Effect of adding L-malate to D-alanine on the proteome of an engineered Pseudomonas putida KT2440 strain (rows 1–196 of 393)

An engineered P. putida KT2440 strain was grown in M9 minimal medium with D-alanine, either alone or together with L-malate, a citric acid cycle intermediate that P. putida uses readily as a carbon source. The strain's gene deletions come from a genome-scale model design meant to couple glutamine production to growth on the aromatic acid p-coumarate, and supplementation was used to test which metabolites the design leaves the cells short of.

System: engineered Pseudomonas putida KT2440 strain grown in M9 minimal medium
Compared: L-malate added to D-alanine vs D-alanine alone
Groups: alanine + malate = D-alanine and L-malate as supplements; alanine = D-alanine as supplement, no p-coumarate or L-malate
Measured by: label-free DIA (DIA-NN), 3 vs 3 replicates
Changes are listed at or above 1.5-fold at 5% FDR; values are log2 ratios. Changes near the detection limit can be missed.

Of 1946 proteins tested, 117 were higher and 276 lower in “alanine + malate” than in “alanine”.

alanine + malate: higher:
{"gene": "PP_3174", "name": "Oxidoreductase", "log2 fold change": "+4.2", "replicates agreeing": "3/3"}
{"gene": "PP_0767", "name": "Transcriptional regulator, LuxR family", "log2 fold change": "+3.7", "replicates agreeing": "2/2"}
{"gene": "oprH", "name": "Outer membrane protein H1", "log2 fold change": "+3.4", "replicates agreeing": "3/3"}
{"gene": "PP_1128", "name": "OmpA family protein", "log2 fold change": "+3.1", "replicates agreeing": "3/3"}
{"gene": "PP_0765", "name": "Adhesin", "log2 fold change": "+3.0", "replicates agreeing": "3/3"}
{"gene": "cumA", "name": "Multicopper oxidase", "log2 fold change": "+2.9", "replicates agreeing": "3/3"}
{"gene": "oprG", "name": "Outer membrane protein OprG", "log2 fold change": "+2.8", "replicates agreeing": "3/3"}
{"gene": "PP_2379", "name": "Cytochrome oxidase biogenesis protein", "log2 fold change": "+2.8", "replicates agreeing": "3/3"}
{"gene": "folK", "name": "2-amino-4-hydroxy-6-hydroxymethyldihydropteridine pyrophosphokinase", "log2 fold change": "+2.6", "replicates agreeing": "3/3"}
{"gene": "ycfJ", "name": "Regulator of flagellation", "log2 fold change": "+2.5", "replicates agreeing": "3/3"}
{"gene": "yehX", "name": "Quaternary amine transport ATP-binding protein", "log2 fold change": "+2.5", "replicates agreeing": "3/3"}
{"gene": "PP_5259", "name": "HTH-type transcriptional regulator TrpI", "log2 fold change": "+2.4", "replicates agreeing": "3/3"}
{"gene": "PP_0887", "name": "histidine kinase", "log2 fold change": "+2.2", "replicates agreeing": "3/3"}
{"gene": "ygaY", "name": "Uncharacterized transporter YgaY", "log2 fold change": "+2.1", "replicates agreeing": "3/3"}
{"gene": "PP_4030", "name": "Enoyl-CoA hydratase/isomerase family protein", "log2 fold change": "+2.1", "replicates agreeing": "3/3"}
{"gene": "ahpF", "name": "Alkyl hydroperoxide reductase subunit F", "log2 fold change": "+2.0", "replicates agreeing": "2/2"}
{"gene": "ndh", "name": "NADH dehydrogenase", "log2 fold change": "+2.0", "replicates agreeing": "3/3"}
{"gene": "PP_0870", "name": "Glycine betaine/carnitine/choline ABC transporter, periplasmic binding protein", "log2 fold change": "+2.0", "replicates agreeing": "3/3"}
{"gene": "PP_2277", "name": "Uncharacterized protein", "log2 fold change": "+2.0", "replicates agreeing": "3/3"}
{"gene": "PP_5345", "name": "Acetyltransferase, GNAT family", "log2 fold change": "+1.9", "replicates agreeing": "3/3"}
{"gene": "mtnA", "name": "Methylthioribose-1-phosphate isomerase", "log2 fold change": "+1.9", "replicates agreeing": "3/3"}
{"gene": "PP_0085", "name": "DUF883 domain-containing protein", "log2 fold change": "+1.9", "replicates agreeing": "3/3"}
{"gene": "ybiT", "name": "Probable ATP-binding protein YbiT", "log2 fold change": "+1.9", "replicates agreeing": "3/3"}
{"gene": "phoP", "name": "Two component system DNA-binding transcriptional dual regulator", "log2 fold change": "+1.7", "replicates agreeing": "3/3"}
{"gene": "PP_2052", "name": "Bifunctional enzyme: sugar-phosphatase/mannitol-1-phosphate 5-dehydrogenase", "log2 fold change": "+1.7", "replicates agreeing": "3/3"}
{"gene": "lldD", "name": "L-lactate dehydrogenase", "log2 fold change": "+1.7", "replicates agreeing": "3/3"}
{"gene": "fbpA", "name": "Iron(III) iron ABC transporter, periplasmic iron-binding protein", "log2 fold change": "+1.7", "replicates agreeing": "3/3"}
{"gene": "lexA1", "name": "LexA repressor 1", "log2 fold change": "+1.7", "replicates agreeing": "2/2"}
{"gene": "PP_4548", "name": "Oxidoreductase", "log2 fold change": "+1.6", "replicates agreeing": "3/3"}
{"gene": "PP_1487", "name": "Tellurite resistance TerB family protein", "log2 fold change": "+1.6", "replicates agreeing": "3/3"}
{"gene": "cioA", "name": "Ubiquinol oxidase subunit I, cyanide insensitive", "log2 fold change": "+1.5", "replicates agreeing": "3/3"}
{"gene": "phoQ", "name": "histidine kinase", "log2 fold change": "+1.5", "replicates agreeing": "3/3"}
{"gene": "aspA", "name": "Aspartate ammonia-lyase", "log2 fold change": "+1.5", "replicates agreeing": "3/3"}
{"gene": "ydiJ", "name": "D-2-hydroxyglutarate dehydrogenase", "log2 fold change": "+1.4", "replicates agreeing": "3/3"}
{"gene": "dsbC", "name": "Thiol:disulfide interchange protein", "log2 fold change": "+1.4", "replicates agreeing": "3/3"}
{"gene": "mqo2", "name": "Probable malate:quinone oxidoreductase 2", "log2 fold change": "+1.3", "replicates agreeing": "3/3"}
{"gene": "lolE", "name": "Lipoprotein releasing system, permease protein", "log2 fold change": "+1.3", "replicates agreeing": "3/3"}
{"gene": "dctA", "name": "C4-dicarboxylate transport protein", "log2 fold change": "+1.3", "replicates agreeing": "3/3"}
{"gene": "pcaR", "name": "Transcription regulatory protein (Pca regulon)", "log2 fold change": "+1.3", "replicates agreeing": "3/3"}
{"gene": "psd", "name": "Phosphatidylserine decarboxylase proenzyme", "log2 fold change": "+1.3", "replicates agreeing": "3/3"}
{"gene": "PP_1832", "name": "Oxidase", "log2 fold change": "+1.3", "replicates agreeing": "3/3"}
{"gene": "lrp", "name": "Leucine-responsive regulatory protein", "log2 fold change": "+1.3", "replicates agreeing": "3/3"}
{"gene": "nfnB", "name": "6,7-dihydropteridine reductase", "log2 fold change": "+1.1", "replicates agreeing": "3/3"}
{"gene": "ybgJ", "name": "Allophanate hydrolase subunit", "log2 fold change": "+1.1", "replicates agreeing": "3/3"}
{"gene": "mrcB", "name": "Penicillin-binding protein 1B", "log2 fold change": "+1.1", "replicates agreeing": "3/3"}
{"gene": "fdxA", "name": "Ferredoxin 1", "log2 fold change": "+1.0", "replicates agreeing": "3/3"}
{"gene": "zwfA", "name": "Glucose-6-phosphate 1-dehydrogenase", "log2 fold change": "+1.0", "replicates agreeing": "3/3"}
{"gene": "trkA", "name": "Trk system potassium uptake protein TrkA", "log2 fold change": "+1.0", "replicates agreeing": "3/3"}
{"gene": "PP_4032", "name": "Outer membrane lipoprotein Blc", "log2 fold change": "+1.0", "replicates agreeing": "3/3"}
{"gene": "PP_1153", "name": "Lipoprotein", "log2 fold change": "+1.0", "replicates agreeing": "3/3"}
{"gene": "phnA", "name": "", "log2 fold change": "+1.0", "replicates agreeing": "3/3"}
{"gene": "fadA", "name": "3-ketoacyl-CoA thiolase", "log2 fold change": "+1.0", "replicates agreeing": "3/3"}
{"gene": "PP_1502", "name": "OmpA family protein", "log2 fold change": "+1.0", "replicates agreeing": "3/3"}
{"gene": "PP_5055", "name": "Sulfurtransferase", "log2 fold change": "+1.0", "replicates agreeing": "3/3"}
{"gene": "PP_2345", "name": "PepSY domain-containing protein", "log2 fold change": "+1.0", "replicates agreeing": "3/3"}
{"gene": "oprF", "name": "Outer membrane porin F", "log2 fold change": "+1.0", "replicates agreeing": "3/3"}
{"gene": "PP_2449", "name": "SPOR domain-containing protein", "log2 fold change": "+1.0", "replicates agreeing": "3/3"}
{"gene": "PP_4589", "name": "D-isomer specific 2-hydroxyacid dehydrogenase family protein", "log2 fold change": "+1.0", "replicates agreeing": "3/3"}
{"gene": "PP_3248", "name": "Dyp-type peroxidase family protein", "log2 fold change": "+1.0", "replicates agreeing": "3/3"}
{"gene": "PP_2308", "name": "Acyl-CoA thioesterase II", "log2 fold change": "+1.0", "replicates agreeing": "3/3"}
{"gene": "PP_0063", "name": "Lipid A biosynthesis lauroyl acyltransferase", "log2 fold change": "+0.9", "replicates agreeing": "3/3"}
{"gene": "PP_0591", "name": "Adenine deaminase", "log2 fold change": "+0.9", "replicates agreeing": "3/3"}
{"gene": "PP_2380", "name": "Transporter", "log2 fold change": "+0.9", "replicates agreeing": "3/3"}
{"gene": "cyoB", "name": "Cytochrome bo(3) ubiquinol oxidase subunit 1", "log2 fold change": "+0.9", "replicates agreeing": "3/3"}
{"gene": "PP_1646", "name": "Thioredoxin", "log2 fold change": "+0.9", "replicates agreeing": "3/3"}
{"gene": "PP_4971", "name": "Membrane-bound lytic murein transglycosylase A", "log2 fold change": "+0.9", "replicates agreeing": "3/3"}
{"gene": "ubiG", "name": "Ubiquinone biosynthesis O-methyltransferase", "log2 fold change": "+0.9", "replicates agreeing": "3/3"}
{"gene": "davB", "name": "Tryptophan 2-monooxygenase", "log2 fold change": "+0.9", "replicates agreeing": "3/3"}
{"gene": "cyoA", "name": "Ubiquinol oxidase subunit 2", "log2 fold change": "+0.9", "replicates agreeing": "3/3"}
{"gene": "PP_0565", "name": "Enzyme", "log2 fold change": "+0.9", "replicates agreeing": "3/3"}
{"gene": "acsA1", "name": "Acetyl-coenzyme A synthetase 1", "log2 fold change": "+0.8", "replicates agreeing": "3/3"}
{"gene": "yiaD", "name": "OmpA/MotB domain-containing protein", "log2 fold change": "+0.8", "replicates agreeing": "3/3"}
{"gene": "sdhB", "name": "Succinate dehydrogenase iron-sulfur subunit", "log2 fold change": "+0.8", "replicates agreeing": "3/3"}
{"gene": "PP_4515", "name": "Transcriptional regulator, MarR family", "log2 fold change": "+0.8", "replicates agreeing": "3/3"}
{"gene": "htpX", "name": "Protease HtpX", "log2 fold change": "+0.8", "replicates agreeing": "3/3"}
{"gene": "coq7", "name": "3-demethoxyubiquinol 3-hydroxylase", "log2 fold change": "+0.8", "replicates agreeing": "3/3"}
{"gene": "PP_1207", "name": "HIT domain-containing protein", "log2 fold change": "+0.8", "replicates agreeing": "3/3"}
{"gene": "PP_4856", "name": "ferroxidase", "log2 fold change": "+0.8", "replicates agreeing": "3/3"}

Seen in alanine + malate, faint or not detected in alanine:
{"gene name": "PP_4978", "protein": "Uncharacterized protein", "replicates detected": "3/3"}
{"gene name": "mscMB", "protein": "Mechanosensing system component YbdG", "replicates detected": "3/3"}
{"gene name": "oprQ", "protein": "Outer-membrane porin D", "replicates detected": "3/3"}
{"gene name": "PP_1749", "protein": "GNAT family acetyltransferase", "replicates detected": "3/3"}
{"gene name": "ssuD", "protein": "Alkanesulfonate monooxygenase", "replicates detected": "3/3"}

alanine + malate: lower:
{"gene": "PP_3777", "protein": "Methyltransferase domain-containing protein", "log2 fold change": -5.5, "replicates agreeing": "2/2"}
{"gene": "PP_3785", "protein": "Uncharacterized protein", "log2 fold change": -5.1, "replicates agreeing": "3/3"}
{"gene": "PP_0574", "protein": "DNA-binding response regulator, LuxR family", "log2 fold change": -4.7, "replicates agreeing": "2/2"}
{"gene": "PP_3781", "protein": "Oxygen-independent Coproporphyrinogen III oxidase family protein", "log2 fold change": -4.5, "replicates agreeing": "2/2"}
{"gene": "PP_3787", "protein": "Beta-ketoacyl-[acyl-carrier-protein] synthase III N-terminal domain-containing protein", "log2 fold change": -4.3, "replicates agreeing": "3/3"}
{"gene": "lysA-I", "protein": "Diaminopimelate decarboxylase", "log2 fold change": -4.3, "replicates agreeing": "3/3"}
{"gene": "syrB", "protein": "Syringomycin biosynthesis enzyme 2", "log2 fold change": -4.2, "replicates agreeing": "3/3"}
{"gene": "PP_3954", "protein": "C4-dicarboxylate ABC transporter", "log2 fold change": -3.8, "replicates agreeing": "3/3"}
{"gene": "glgX", "protein": "Glycogen debranching enzyme", "log2 fold change": -3.7, "replicates agreeing": "3/3"}
{"gene": "ggt", "protein": "Glutathione hydrolase proenzyme", "log2 fold change": -3.7, "replicates agreeing": "3/3"}
{"gene": "PP_3814", "protein": "Polyamine ABC transporter, periplasmic polyamine-binding protein", "log2 fold change": -3.6, "replicates agreeing": "3/3"}
{"gene": "dauA", "protein": "Catabolic D-arginine dehydrogenase, FAD-dependent", "log2 fold change": -3.6, "replicates agreeing": "3/3"}
{"gene": "aapQ", "protein": "", "log2 fold change": -3.6, "replicates agreeing": "3/3"}
{"gene": "PP_1762", "protein": "TenA family transcriptional regulator", "log2 fold change": -3.4, "replicates agreeing": "2/2"}
{"gene": "PP_4364", "protein": "Anti-sigma F factor antagonist", "log2 fold change": -3.4, "replicates agreeing": "2/2"}
{"gene": "PP_3788", "protein": "Non-ribosomal peptide synthetase", "log2 fold change": -3.3, "replicates agreeing": "3/3"}
{"gene": "PP_0052", "protein": "Beta-lactamase domain protein, putative hydrolase", "log2 fold change": -3.3, "replicates agreeing": "2/2"}
{"gene": "aapJ", "protein": "", "log2 fold change": -3.2, "replicates agreeing": "3/3"}
{"gene": "PP_2833", "protein": "Transcriptional regulator, LysR family", "log2 fold change": -3.1, "replicates agreeing": "2/2"}
{"gene": "PP_3784", "protein": "Chorismatase FkbO/Hyg5-like N-terminal domain-containing protein", "log2 fold change": -3.1, "replicates agreeing": "3/3"}
{"gene": "prpE", "protein": "Propionyl-CoA synthetase", "log2 fold change": -3.1, "replicates agreeing": "2/2"}
{"gene": "livF-II", "protein": "High-affinity branched-chain amino acid transport ATP-binding protein", "log2 fold change": -3.1, "replicates agreeing": "3/3"}
{"gene": "PP_2942", "protein": "Response regulator", "log2 fold change": -3.0, "replicates agreeing": "3/3"}
{"gene": "ddlA", "protein": "D-alanine--D-alanine ligase A", "log2 fold change": -2.9, "replicates agreeing": "3/3"}
{"gene": "PP_5175", "protein": "HlyD family secretion protein", "log2 fold change": -2.8, "replicates agreeing": "3/3"}
{"gene": "csrA", "protein": "Translational regulator CsrA", "log2 fold change": -2.8, "replicates agreeing": "3/3"}
{"gene": "PP_3775", "protein": "Sarcosine oxidase", "log2 fold change": -2.8, "replicates agreeing": "3/3"}
{"gene": "PP_1946", "protein": "Oxidoreductase, short chain dehydrogenase/reductase family", "log2 fold change": -2.7, "replicates agreeing": "3/3"}
{"gene": "PP_4867", "protein": "Branched-chain amino acid ABC transporter, periplasmic amino acid-binding protein (BraC-like)", "log2 fold change": -2.7, "replicates agreeing": "3/3"}
{"gene": "PP_2247", "protein": "Endoribonuclease", "log2 fold change": -2.7, "replicates agreeing": "3/3"}
{"gene": "cbcV", "protein": "Choline / betaine / carnitine ABC transporter-ATP binding subunit", "log2 fold change": -2.7, "replicates agreeing": "3/3"}
{"gene": "malQ", "protein": "4-alpha-glucanotransferase", "log2 fold change": -2.6, "replicates agreeing": "3/3"}
{"gene": "PP_0613", "protein": "Amidase family protein", "log2 fold change": -2.6, "replicates agreeing": "3/3"}
{"gene": "PP_2018", "protein": "BNR domain protein", "log2 fold change": -2.6, "replicates agreeing": "3/3"}
{"gene": "PP_2359", "protein": "Type 1 pili subunit CsuA/B protein", "log2 fold change": -2.6, "replicates agreeing": "3/3"}
{"gene": "phrB", "protein": "", "log2 fold change": -2.6, "replicates agreeing": "3/3"}
{"gene": "PP_0893", "protein": "ThiJ/PfpI family protein", "log2 fold change": -2.5, "replicates agreeing": "3/3"}
{"gene": "PP_0412", "protein": "Polyamine ABC transporter, periplasmic polyamine-binding protein", "log2 fold change": -2.5, "replicates agreeing": "3/3"}
{"gene": "PP_2505", "protein": "GAF domain/GGDEF domain protein", "log2 fold change": -2.4, "replicates agreeing": "2/2"}
{"gene": "folC", "protein": "Dihydrofolate synthase/folylpolyglutamate synthase", "log2 fold change": -2.3, "replicates agreeing": "3/3"}
{"gene": "PP_1122", "protein": "OmpA family protein", "log2 fold change": -2.3, "replicates agreeing": "3/3"}
{"gene": "PP_3127", "protein": "Exopolysaccharide transport protein", "log2 fold change": -2.2, "replicates agreeing": "3/3"}
{"gene": "PP_1838", "protein": "Sulfatase N-terminal domain-containing protein", "log2 fold change": -2.2, "replicates agreeing": "2/2"}
{"gene": "treZ", "protein": "Malto-oligosyltrehalose trehalohydrolase", "log2 fold change": -2.2, "replicates agreeing": "3/3"}
{"gene": "proC", "protein": "Pyrroline-5-carboxylate reductase", "log2 fold change": -2.2, "replicates agreeing": "3/3"}
{"gene": "aguA", "protein": "Agmatine deiminase", "log2 fold change": -2.1, "replicates agreeing": "3/3"}
{"gene": "PP_0806", "protein": "Surface adhesion protein", "log2 fold change": -2.1, "replicates agreeing": "3/3"}
{"gene": "PP_0357", "protein": "Glycine cleavage system transcriptional repressor", "log2 fold change": -2.1, "replicates agreeing": "3/3"}
{"gene": "treSB", "protein": "Maltokinase", "log2 fold change": -2.1, "replicates agreeing": "3/3"}
{"gene": "metY", "protein": "", "log2 fold change": -2.1, "replicates agreeing": "3/3"}
{"gene": "est", "protein": "", "log2 fold change": -2.0, "replicates agreeing": "3/3"}
{"gene": "vdh", "protein": "Vanillin dehydrogenase", "log2 fold change": -2.0, "replicates agreeing": "3/3"}
{"gene": "hemA", "protein": "Glutamyl-tRNA reductase", "log2 fold change": -2.0, "replicates agreeing": "3/3"}
{"gene": "PP_1983", "protein": "PAS/PAC/GAF sensor-containing diguanylate cyclase/phosphodiesterase", "log2 fold change": -2.0, "replicates agreeing": "3/3"}
{"gene": "yfhM", "protein": "Alpha-2-macroglobulin", "log2 fold change": -2.0, "replicates agreeing": "3/3"}
{"gene": "PP_4959", "protein": "Diguanylate cyclase", "log2 fold change": -2.0, "replicates agreeing": "3/3"}
{"gene": "PP_5319", "protein": "Lipoprotein", "log2 fold change": -2.0, "replicates agreeing": "2/2"}
{"gene": "PP_3611", "protein": "Uncharacterized protein", "log2 fold change": -1.9, "replicates agreeing": "3/3"}
{"gene": "PP_2700", "protein": "Glutathione-dependent peroxiredoxin", "log2 fold change": -1.9, "replicates agreeing": "3/3"}
{"gene": "PP_3638", "protein": "Acyl-CoA dehydrogenase", "log2 fold change": -1.9, "replicates agreeing": "3/3"}
{"gene": "ydcS", "protein": "Polyamine ABC transporter, periplasmic polyamine-binding protein", "log2 fold change": -1.9, "replicates agreeing": "3/3"}
{"gene": "PP_1726", "protein": "ABC transporter, periplasmic binding protein", "log2 fold change": -1.9, "replicates agreeing": "3/3"}
{"gene": "PP_2036", "protein": "4-hydroxy-tetrahydrodipicolinate synthase", "log2 fold change": -1.9, "replicates agreeing": "3/3"}
{"gene": "cspA-I", "protein": "Major cold shock protein", "log2 fold change": -1.8, "replicates agreeing": "3/3"}
{"gene": "aapP", "protein": "", "log2 fold change": -1.8, "replicates agreeing": "3/3"}
{"gene": "PP_0766", "protein": "DUF1329 domain-containing protein", "log2 fold change": -1.8, "replicates agreeing": "3/3"}
{"gene": "hmgC", "protein": "Maleylacetoacetate isomerase", "log2 fold change": -1.8, "replicates agreeing": "2/2"}
{"gene": "PP_5173", "protein": "RND efflux transporter", "log2 fold change": -1.8, "replicates agreeing": "2/2"}
{"gene": "PP_2884", "protein": "XRE family transcriptional regulator", "log2 fold change": -1.8, "replicates agreeing": "3/3"}
{"gene": "ldhA", "protein": "D-lactate dehydrogenase", "log2 fold change": -1.8, "replicates agreeing": "3/3"}
{"gene": "ntrC", "protein": "", "log2 fold change": -1.8, "replicates agreeing": "3/3"}
{"gene": "PP_5263", "protein": "cyclic-guanylate-specific phosphodiesterase", "log2 fold change": -1.8, "replicates agreeing": "3/3"}
{"gene": "hyuC", "protein": "N-carbamoyl-beta-alanine amidohydrolase/allantoine amidohydrolase 2", "log2 fold change": -1.8, "replicates agreeing": "3/3"}
{"gene": "PP_0803", "protein": "Membrane fusion protein (MFP) family protein", "log2 fold change": -1.8, "replicates agreeing": "3/3"}
{"gene": "PP_3145", "protein": "DUF3313 domain-containing protein", "log2 fold change": -1.7, "replicates agreeing": "3/3"}
{"gene": "PP_4428", "protein": "Amino acid ABC transporter, periplasmic amino acid-binding protein", "log2 fold change": -1.7, "replicates agreeing": "3/3"}
{"gene": "PP_5174", "protein": "Efflux membrane fusion protein, RND family", "log2 fold change": -1.7, "replicates agreeing": "2/2"}
{"gene": "potA", "protein": "Spermidine/putrescine import ATP-binding protein PotA", "log2 fold change": -1.7, "replicates agreeing": "3/3"}

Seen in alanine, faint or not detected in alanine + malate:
{"symbol": "PP_2006", "name": "Protein OrfX2/OrfX3/P47 domain-containing protein", "replicates detected": "3/3"}
{"symbol": "PP_1661", "name": "Dehydrogenase subunit", "replicates detected": "3/3"}
{"symbol": "PP_3126", "name": "Polysaccharide exported protein", "replicates detected": "3/3"}
{"symbol": "PP_2361", "name": "Chaperone protein", "replicates detected": "3/3"}
{"symbol": "aphA", "name": "Acetylpolyamine aminohydrolase", "replicates detected": "3/3"}
{"symbol": "PP_3636", "name": "Sulfonate ABC transporter, periplasmic sulfonate-binding protein", "replicates detected": "3/3"}
{"symbol": "PP_0614", "name": "N-carbamoyl-beta-alanine amidohydrolase/allantoine amidohydrolase 1", "replicates detected": "3/3"}
{"symbol": "potF-IV", "name": "Putrescine-binding periplasmic protein", "replicates detected": "3/3"}
{"symbol": "PP_1659", "name": "Cytochrome C", "replicates detected": "3/3"}
{"symbol": "PP_0203", "name": "Dipeptidase", "replicates detected": "3/3"}
{"symbol": "glgA", "name": "Glycogen synthase", "replicates detected": "3/3"}
{"symbol": "braE", "name": "", "replicates detected": "3/3"}
{"symbol": "catA", "name": "", "replicates detected": "3/3"}
{"symbol": "frmC", "name": "S-formylglutathione hydrolase", "replicates detected": "3/3"}
{"symbol": "PP_0103", "name": "Cytochrome c oxidase subunit 2", "replicates detected": "3/3"}
{"symbol": "PP_4362", "name": "HPt domain-containing protein", "replicates detected": "3/3"}
{"symbol": "PP_2381", "name": "Uncharacterized protein", "replicates detected": "3/3"}
{"symbol": "PP_5377", "name": "Metal-binding protein", "replicates detected": "3/3"}
{"symbol": "sahR", "name": "Transcriptional regulator of methionine metabolism", "replicates detected": "3/3"}
{"symbol": "PP_5008", "name": "Poly granule-associated protein", "replicates detected": "3/3"}
{"symbol": "iorA-II", "name": "Isoquinoline 1-oxidoreductase subunit alpha", "replicates detected": "3/3"}
{"symbol": "fdhA", "name": "Formaldehyde dehydrogenase", "replicates detected": "3/3"}
{"symbol": "ppgL", "name": "L-alpha-hydroxyglutaric acid gamma-lactonase", "replicates detected": "3/3"}
{"symbol": "peaD", "name": "Quinohemoprotein amine dehydrogenase, beta subunit", "replicates detected": "3/3"}
{"symbol": "PP_4707", "name": "OsmY-related protein", "replicates detected": "3/3"}
{"symbol": "PP_4063", "name": "Long-chain-fatty-acid-CoA ligase", "replicates detected": "3/3"}
{"symbol": "PP_2264", "name": "Sugar ABC transporter, periplasmic sugar-binding protein", "replicates detected": "3/3"}
{"symbol": "PP_0994", "name": "RNA polymerase sigma factor", "replicates detected": "3/3"}
{"symbol": "dctP", "name": "TRAP dicarboxylate transporter, DctP subunit", "replicates detected": "3/3"}
{"symbol": "cigR", "name": "Integral membrane protein", "replicates detected": "3/3"}
{"symbol": "PP_0619", "name": "Branched-chain amino acid ABC transporter, periplasmic amino acid-binding protein", "replicates detected": "3/3"}
{"symbol": "PP_3364", "name": "histidine kinase", "replicates detected": "3/3"}
{"symbol": "arcD", "name": "", "replicates detected": "3/3"}
{"symbol": "PP_2870", "name": "Spermidine/putrescine-binding periplasmic protein", "replicates detected": "3/3"}
{"symbol": "PP_0053", "name": "Sulfide:quinone oxidoreductase", "replicates detected": "3/3"}

With malate, the outer membrane protein OprH and the regulator PhoP rise; both belong to the PhoPQ response known to be triggered by magnesium limitation. Products of the PP_3777–PP_3788 cluster, including a non-ribosomal peptide synthetase, fall strongly. Glycogen synthase is detected with D-alanine alone but not with added malate, and the glycogen debranching enzyme falls, suggesting less carbon storage.